# ndhL NAD(P)H-quinone oxidoreductase subunit L, chloroplastic, Arabidopsis thaliana

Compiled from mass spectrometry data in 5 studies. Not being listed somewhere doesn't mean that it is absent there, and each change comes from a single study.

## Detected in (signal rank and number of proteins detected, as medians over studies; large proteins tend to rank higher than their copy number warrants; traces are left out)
• whole plant: rank 4900 of 7500 (2 studies, 3000 to 6800)

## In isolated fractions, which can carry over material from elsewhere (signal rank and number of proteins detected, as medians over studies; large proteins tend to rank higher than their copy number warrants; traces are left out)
• shoot, thylakoids: rank 240 of 2600 (1 study)

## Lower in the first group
• ciaf1-1 mutant vs wild type Col-0, in leaves of mature rosette of Arabidopsis thaliana: 1.3-fold (n=2)
• lon1-1 mutant vs wild type Col-0, in 8-day-old dark-grown seedlings of Arabidopsis thaliana: 2.4-fold (n=3)